LOC409911 (Protein disulfide-isomerase), Apis mellifera

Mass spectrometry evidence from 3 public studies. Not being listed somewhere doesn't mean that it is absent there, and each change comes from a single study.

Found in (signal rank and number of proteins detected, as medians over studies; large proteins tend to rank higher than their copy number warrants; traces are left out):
sperm — #48 of 3400 (1 study)
venom — #49 of 450 (1 study)
whole body — #270 of 1700 (1 study)